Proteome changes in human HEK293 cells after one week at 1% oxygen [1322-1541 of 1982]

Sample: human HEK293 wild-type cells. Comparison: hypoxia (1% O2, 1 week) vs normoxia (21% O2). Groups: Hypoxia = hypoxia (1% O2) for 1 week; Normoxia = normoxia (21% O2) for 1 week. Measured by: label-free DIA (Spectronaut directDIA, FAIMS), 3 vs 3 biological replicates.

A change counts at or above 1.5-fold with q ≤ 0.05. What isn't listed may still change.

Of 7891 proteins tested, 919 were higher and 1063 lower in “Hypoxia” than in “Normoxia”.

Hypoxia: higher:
Sideroflexin-3 (SFXN3): 1.7-fold, q=4e-05; DGAT1/2-independent enzyme synthesizing storage lipids (TMEM68): 1.7-fold, q=8e-05; Probable serine carboxypeptidase CPVL (CPVL): 1.7-fold, q=7e-05; Uncharacterized protein C9orf40 (C9orf40): 1.7-fold, q=0.0005; Tyrosine--tRNA ligase, mitochondrial (YARS2): 1.7-fold, q=3e-05; Mitochondrial adenyl nucleotide antiporter SLC25A23 (SLC25A23): 1.7-fold, q=0.0006; NADH dehydrogenase [ubiquinone] 1 alpha subcomplex assembly factor 4 (NDUFAF4): 1.7-fold, q=2e-05; Myosin phosphatase Rho-interacting protein (MPRIP): 1.7-fold, q=2e-05; Protein SEC13 homolog (SEC13): 1.7-fold, q=0.0005; Kinesin-like protein KIF22 (KIF22): 1.7-fold, q=8e-05; 5-aminolevulinate synthase, non-specific, mitochondrial (ALAS1): 1.7-fold, q=0.0001; Bromo adjacent homology domain-containing 1 protein (BAHD1): 1.7-fold, q=0.002; Synaptobrevin homolog YKT6 (YKT6): 1.7-fold, q=1e-05.
E3 ubiquitin-protein ligase RNF149 (RNF149): 1.7-fold, q=8e-05; FAD-linked sulfhydryl oxidase ALR (GFER): 1.7-fold, q=0.009; Protein FAM162B (FAM162B): 1.7-fold, q=0.003; GTP cyclohydrolase 1 (GCH1): 1.7-fold, q=0.0002; FAD synthase (FLAD1): 1.7-fold, q=5e-05; Poly [ADP-ribose] polymerase tankyrase-1 (TNKS): 1.7-fold, q=0.02; Caspase recruitment domain-containing protein 19 (CARD19): 1.7-fold, q=0.0009; Protein O-linked-mannose beta-1,4-N-acetylglucosaminyltransferase 2 (POMGNT2): 1.7-fold, q=2e-05; Alpha-actinin-1 (ACTN1): 1.7-fold, q=4e-05; Oxysterol-binding protein-related protein 7 (OSBPL7): 1.7-fold, q=0.005; Methionine aminopeptidase 1D, mitochondrial (METAP1D): 1.7-fold, q=0.002; Fermitin family homolog 1 (FERMT1): 1.7-fold, q=0.02; Centrosomal protein of 152 kDa (CEP152): 1.7-fold, q=0.003.
Cytochrome P450 2U1 (CYP2U1): 1.7-fold, q=0.001; GTP:AMP phosphotransferase AK3, mitochondrial (AK3): 1.7-fold, q=1e-05; Large subunit GTPase 1 homolog (LSG1): 1.7-fold, q=3e-05; Serine hydroxymethyltransferase, mitochondrial (SHMT2): 1.7-fold, q=2e-05; F-box/LRR-repeat protein 19 (FBXL19): 1.7-fold, q=0.007; Copper homeostasis protein cutC homolog (CUTC): 1.7-fold, q=0.0002; Putative GTP-binding protein 6 (GTPBP6): 1.7-fold, q=0.0003; Lysosomal acid phosphatase (ACP2): 1.7-fold, q=8e-05; Major vault protein (MVP): 1.7-fold, q=0.01; Mitochondrial import inner membrane translocase subunit Tim13 (TIMM13): 1.7-fold, q=0.02; Negative elongation factor C/D (NELFCD): 1.7-fold, q=4e-05; E3 ubiquitin-protein ligase RNF170 (RNF170): 1.6-fold, q=0.0002; Synaptophysin-like protein 1 (SYPL1): 1.6-fold, q=9e-05.
14-3-3 protein sigma (SFN): 1.6-fold, q=0.03; Serpin B6 (SERPINB6): 1.6-fold, q=4e-05; Schlafen family member 5 (SLFN5): 1.6-fold, q=7e-05; Transcription termination factor 2, mitochondrial (MTERF2): 1.6-fold, q=0.0004; Arylsulfatase A (ARSA): 1.6-fold, q=2e-05; Leucine--tRNA ligase, mitochondrial (LARS2): 1.6-fold, q=2e-05; Pleckstrin homology domain-containing family F member 1 (PLEKHF1): 1.6-fold, q=0.002; Sorting and assembly machinery component 50 homolog (SAMM50): 1.6-fold, q=6e-05; Mitochondrial tRNA-specific 2-thiouridylase 1 (TRMU): 1.6-fold, q=2e-05; Enoyl-[acyl-carrier-protein] reductase, mitochondrial (MECR): 1.6-fold, q=0.0004; Transmembrane protein 160 (TMEM160): 1.6-fold, q=0.0002; Adenylate kinase isoenzyme 6 (AK6): 1.6-fold, q=0.0002; AF4/FMR2 family member 4 (AFF4): 1.6-fold, q=0.0003.
Y+L amino acid transporter 2 (SLC7A6): 1.6-fold, q=0.001; ATP-binding cassette sub-family C member 5 (ABCC5): 1.6-fold, q=0.005; Non-homologous end joining factor IFFO1 (IFFO1): 1.6-fold, q=0.02; Lipoyl synthase, mitochondrial (LIAS): 1.6-fold, q=0.006; Monofunctional C1-tetrahydrofolate synthase, mitochondrial (MTHFD1L): 1.6-fold, q=2e-05; Bax inhibitor 1 (TMBIM6): 1.6-fold, q=0.02; Synemin (SYNM): 1.6-fold, q=0.0001; Poliovirus receptor (PVR): 1.6-fold, q=0.0001; BAG family molecular chaperone regulator 1 (BAG1): 1.6-fold, q=0.0002; Metaxin-3 (MTX3): 1.6-fold, q=6e-05; Protein FAM50B (FAM50B): 1.6-fold, q=0.02; Proteasome inhibitor PI31 subunit (PSMF1): 1.6-fold, q=0.0003; Zinc finger protein 3 (ZNF3): 1.6-fold, q=0.02.
Beta/gamma crystallin domain-containing protein 1 (CRYBG1): 1.6-fold, q=0.004; High affinity cationic amino acid transporter 1 (SLC7A1): 1.6-fold, q=0.0005; Methylcrotonoyl-CoA carboxylase subunit alpha, mitochondrial (MCCC1): 1.6-fold, q=3e-05; Chromodomain Y-like protein (CDYL): 1.6-fold, q=5e-05; Cadherin-3 (CDH3): 1.6-fold, q=0.03; Probable ATP-dependent RNA helicase DHX34 (DHX34): 1.6-fold, q=9e-05; LIM domain only protein 7 (LMO7): 1.6-fold, q=2e-05; SPRY domain-containing protein 4 (SPRYD4): 1.6-fold, q=2e-05; CDP-diacylglycerol--inositol 3-phosphatidyltransferase (CDIPT): 1.6-fold, q=4e-05; Mitochondrial proton/calcium exchanger protein (LETM1): 1.6-fold, q=2e-05; Choline dehydrogenase, mitochondrial (CHDH): 1.6-fold, q=0.0006; Phosphoglycerate mutase 1 (PGAM1): 1.6-fold, q=0.0002; Protein SCO1 homolog, mitochondrial (SCO1): 1.6-fold, q=2e-05.
Plasma membrane ascorbate-dependent reductase CYBRD1 (CYBRD1): 1.6-fold, q=0.0005; Transportin-2 (TNPO2): 1.6-fold, q=8e-05; Peroxisomal membrane protein PEX16 (PEX16): 1.6-fold, q=0.0003; Ubiquinol-cytochrome c reductase complex assembly factor 2 (UQCC2): 1.6-fold, q=7e-05; RalBP1-associated Eps domain-containing protein 2 (REPS2): 1.6-fold, q=0.02; Transmembrane emp24 domain-containing protein 1 (TMED1): 1.6-fold, q=8e-05; NHL repeat-containing protein 3 (NHLRC3): 1.6-fold, q=0.0003; Tuftelin (TUFT1): 1.6-fold, q=0.001; Baculoviral IAP repeat-containing protein 5 (BIRC5): 1.6-fold, q=0.002; Protein RCC2 (RCC2): 1.6-fold, q=6e-05; Beta-glucuronidase (GUSB): 1.6-fold, q=0.0006; 1-acyl-sn-glycerol-3-phosphate acyltransferase gamma (AGPAT3): 1.6-fold, q=7e-05; Sickle tail protein homolog (KIAA1217): 1.6-fold, q=0.0007.
2-iminobutanoate/2-iminopropanoate deaminase (RIDA): 1.6-fold, q=0.0003; Fibroblast growth factor 2 (FGF2): 1.6-fold, q=0.0002; Phosphatidylinositol 5-phosphate 4-kinase type-2 alpha (PIP4K2A): 1.6-fold, q=3e-05; Phosphatidylserine synthase 2 (PTDSS2): 1.6-fold, q=0.0001; Peroxisomal membrane protein PEX13 (PEX13): 1.6-fold, q=0.001; Aprataxin (APTX): 1.6-fold, q=0.0002; Cytochrome b-c1 complex subunit 2, mitochondrial (UQCRC2): 1.6-fold, q=1e-05; Nucleolar protein 58 (NOP58): 1.6-fold, q=3e-05; Regulator of nonsense transcripts 3B (UPF3B): 1.6-fold, q=8e-05; 6-phosphofructo-2-kinase/fructose-2,6-bisphosphatase 3 (PFKFB3): 1.6-fold, q=0.0003; Mitochondrial coenzyme A transporter SLC25A42 (SLC25A42): 1.6-fold, q=0.004; Proton-coupled zinc antiporter SLC30A9, mitochondrial (SLC30A9): 1.6-fold, q=5e-05; Succinate dehydrogenase [ubiquinone] flavoprotein subunit, mitochondrial (SDHA): 1.6-fold, q=3e-05.
Myc-associated zinc finger protein (MAZ): 1.6-fold, q=9e-05; Inactive ubiquitin thioesterase OTULINL (OTULINL): 1.6-fold, q=0.0004; Iron-sulfur clusters transporter ABCB7, mitochondrial (ABCB7): 1.6-fold, q=8e-05; Protein Dr1 (DR1): 1.6-fold, q=0.0001; DnaJ homolog subfamily C member 25 (DNAJC25): 1.6-fold, q=0.02; Putative RNA-binding protein Luc7-like 1 (LUC7L): 1.6-fold, q=0.0003.

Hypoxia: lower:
FAST kinase domain-containing protein 3, mitochondrial (FASTKD3): 1.7-fold, q=0.0002; Arf-GAP with SH3 domain, ANK repeat and PH domain-containing protein 2 (ASAP2): 1.7-fold, q=0.03; Centrosomal protein of 131 kDa (CEP131): 1.7-fold, q=1e-05; Centromere protein S (CENPS): 1.7-fold, q=0.005; Circadian locomoter output cycles protein kaput (CLOCK): 1.7-fold, q=0.005; Beta-adrenergic receptor kinase 1 (GRK2): 1.7-fold, q=0.0006; Follistatin-related protein 1 (FSTL1): 1.7-fold, q=0.0002; Isopentenyl-diphosphate Delta-isomerase 1 (IDI1): 1.7-fold, q=2e-05; tRNA (guanosine(18)-2'-O)-methyltransferase TARBP1 (TARBP1): 1.7-fold, q=0.0003; Pseudouridylate synthase TRUB2, mitochondrial (TRUB2): 1.7-fold, q=0.001; Tubulin-specific chaperone E (TBCE): 1.7-fold, q=3e-05; DNA (cytosine-5)-methyltransferase 3A (DNMT3A): 1.7-fold, q=6e-05; Serine/threonine-protein kinase N3 (PKN3): 1.7-fold, q=0.002.
Glutaminyl-peptide cyclotransferase (QPCT): 1.7-fold, q=0.003; SWI/SNF-related matrix-associated actin-dependent regulator of chromatin subfamily A member 1 (SMARCA1): 1.7-fold, q=3e-05; TOM1-like protein 1 (TOM1L1): 1.7-fold, q=0.005; Sentrin-specific protease 5 (SENP5): 1.7-fold, q=0.005; Spartin (SPART): 1.7-fold, q=5e-05; Bromodomain-containing protein 7 (BRD7): 1.7-fold, q=3e-05; Apoptosis regulator BAX (BAX): 1.7-fold, q=8e-05; Zinc finger protein 664 (ZNF664): 1.7-fold, q=0.02; Codanin-1 (CDAN1): 1.7-fold, q=0.0002; Cap-specific mRNA (nucleoside-2'-O-)-methyltransferase 2 (CMTR2): 1.7-fold, q=0.05; Zinc finger and BTB domain-containing protein 44 (ZBTB44): 1.7-fold, q=0.006; Trafficking protein particle complex subunit 4 (TRAPPC4): 1.7-fold, q=6e-05; Phospholipase D1 (PLD1): 1.7-fold, q=0.002.
ER degradation-enhancing alpha-mannosidase-like protein 1 (EDEM1): 1.7-fold, q=0.003; Ankyrin-2 (ANK2): 1.7-fold, q=1e-05; Proprotein convertase subtilisin/kexin type 6 (PCSK6): 1.7-fold, q=0.0005; Serine/threonine-protein phosphatase 2B catalytic subunit beta isoform (PPP3CB): 1.7-fold, q=3e-05; Ubiquitin-like FUBI-ribosomal protein eS30 fusion protein (FAU): 1.7-fold, q=0.0008; Alanyl-tRNA editing protein Aarsd1 (AARSD1): 1.7-fold, q=0.001; Cell cycle progression protein 1 (CCPG1): 1.7-fold, q=0.0007; Kinetochore protein NDC80 homolog (NDC80): 1.7-fold, q=4e-05; Tax1-binding protein 1 (TAX1BP1): 1.7-fold, q=0.0004; Calcium/calmodulin-dependent protein kinase kinase 1 (CAMKK1): 1.7-fold, q=0.04; Epithelial discoidin domain-containing receptor 1 (DDR1): 1.7-fold, q=0.0005; Endoplasmic reticulum protein SC65 (P3H4): 1.7-fold, q=0.0002; Zinc finger protein 800 (ZNF800): 1.7-fold, q=0.0002.
Chromatin assembly factor 1 subunit A (CHAF1A): 1.7-fold, q=2e-05; Stathmin (STMN1): 1.7-fold, q=2e-05; Cell division control protein 45 homolog (CDC45): 1.7-fold, q=0.0001; Inverted formin-2 (INF2): 1.7-fold, q=5e-05; Ribosome biogenesis protein NOP53 (NOP53): 1.7-fold, q=0.0002; Transcription factor E2F3 (E2F3): 1.7-fold, q=0.002; ATP-dependent DNA helicase Q4 (RECQL4): 1.7-fold, q=0.03; Cell adhesion molecule 1 (CADM1): 1.7-fold, q=2e-05; Zinc fingers and homeoboxes protein 1 (ZHX1): 1.7-fold, q=0.008; Condensin complex subunit 2 (NCAPH): 1.7-fold, q=4e-05; Protein-lysine N-methyltransferase SMYD4 (SMYD4): 1.7-fold, q=0.01; Cordon-bleu protein-like 1 (COBLL1): 1.7-fold, q=0.001; TM2 domain-containing protein 1 (TM2D1): 1.7-fold, q=0.02.
Neogenin (NEO1): 1.7-fold, q=0.0002; RWD domain-containing protein 2A (RWDD2A): 1.7-fold, q=0.008; rRNA N(6)-adenosine-methyltransferase METTL5 (METTL5): 1.7-fold, q=0.0008; Mitofusin-1 (MFN1): 1.7-fold, q=4e-05; Dolichol-phosphate mannosyltransferase subunit 3 (DPM3): 1.7-fold, q=0.04; cGMP-inhibited 3',5'-cyclic phosphodiesterase 3B (PDE3B): 1.7-fold, q=0.008; Conserved oligomeric Golgi complex subunit 6 (COG6): 1.7-fold, q=0.0001; Telomere length regulation protein TEL2 homolog (TELO2): 1.7-fold, q=0.0001; Melanoma-associated antigen D4 (MAGED4): 1.6-fold, q=0.03; N-acetylglucosamine-1-phosphodiester alpha-N-acetylglucosaminidase (NAGPA): 1.6-fold, q=0.01; Exostosin-like 2 (EXTL2): 1.6-fold, q=0.002; CCR4-NOT transcription complex subunit 2 (CNOT2): 1.6-fold, q=0.0002; CUE domain-containing protein 2 (CUEDC2): 1.6-fold, q=0.0005.
Acetyl-CoA carboxylase 1 (ACACA): 1.6-fold, q=1e-05; Adhesion G protein-coupled receptor L2 (ADGRL2): 1.6-fold, q=6e-05; Small glutamine-rich tetratricopeptide repeat-containing protein beta (SGTB): 1.6-fold, q=0.005; CDK5 and ABL1 enzyme substrate 1 (CABLES1): 1.6-fold, q=0.006; NHS-like protein 1 (NHSL1): 1.6-fold, q=0.0007; Protection of telomeres protein 1 (POT1): 1.6-fold, q=0.006; Sterol regulatory element-binding protein cleavage-activating protein (SCAP): 1.6-fold, q=0.001; Glutamine and serine-rich protein 1 (QSER1): 1.6-fold, q=0.003; NEDD4-binding protein 1 (N4BP1): 1.6-fold, q=0.002; ADP-ribosylation factor-like protein 15 (ARL15): 1.6-fold, q=0.0001; Mitotic-spindle organizing protein 2A (MZT2A): 1.6-fold, q=0.002; Methionine-R-sulfoxide reductase B2, mitochondrial (MSRB2): 1.6-fold, q=0.0005; Glutamine--tRNA ligase (QARS1): 1.6-fold, q=2e-05.
cAMP-dependent protein kinase type I-alpha regulatory subunit (PRKAR1A): 1.6-fold, q=3e-05; HEAT repeat-containing protein 5A (HEATR5A): 1.6-fold, q=0.001; Receptor-type tyrosine-protein phosphatase alpha (PTPRA): 1.6-fold, q=0.0003; Beta-2-microglobulin (B2M): 1.6-fold, q=0.0001; Protein C-mannosyl-transferase DPY19L3 (DPY19L3): 1.6-fold, q=0.0001; Cytoplasmic dynein 2 heavy chain 1 (DYNC2H1): 1.6-fold, q=0.0001; Tetratricopeptide repeat protein 27 (TTC27): 1.6-fold, q=0.0006; Tyrosine-protein kinase transmembrane receptor ROR2 (ROR2): 1.6-fold, q=0.001; Zinc finger protein 234 (ZNF234): 1.6-fold, q=0.04; Biotinidase (BTD): 1.6-fold, q=0.002; Beta-parvin (PARVB): 1.6-fold, q=0.02; Plastin-1 (PLS1): 1.6-fold, q=0.001; DNA polymerase alpha catalytic subunit (POLA1): 1.6-fold, q=9e-05.
Protein mono-ADP-ribosyltransferase PARP4 (PARP4): 1.6-fold, q=0.01; Junctional cadherin 5-associated protein (JCAD): 1.6-fold, q=0.0001; DENN domain-containing protein 11 (DENND11): 1.6-fold, q=0.001; PAN2-PAN3 deadenylation complex catalytic subunit PAN2 (PAN2): 1.6-fold, q=0.0006; Kinesin-like protein KIF13A (KIF13A): 1.6-fold, q=0.004; C-type mannose receptor 2 (MRC2): 1.6-fold, q=4e-05; Histone-lysine N-methyltransferase SETD2 (SETD2): 1.6-fold, q=0.0001; Rab proteins geranylgeranyltransferase component A 1 (CHM): 1.6-fold, q=0.0003; Ephrin type-A receptor 4 (EPHA4): 1.6-fold, q=0.0004; Fanconi anemia group I protein (FANCI): 1.6-fold, q=2e-05; Golgin subfamily A member 4 (GOLGA4): 1.6-fold, q=0.0001; Protein NPAT (NPAT): 1.6-fold, q=0.002; Ubiquitin carboxyl-terminal hydrolase 3 (USP3): 1.6-fold, q=0.001.
Peroxisomal biogenesis factor 19 (PEX19): 1.6-fold, q=0.001; Lysosomal acid lipase/cholesteryl ester hydrolase (LIPA): 1.6-fold, q=0.0003; Protein jagged-1 (JAG1): 1.6-fold, q=0.005; Cip1-interacting zinc finger protein (CIZ1): 1.6-fold, q=5e-05; C-Maf-inducing protein (CMIP): 1.6-fold, q=0.004; Integrin alpha-4 (ITGA4): 1.6-fold, q=0.0008.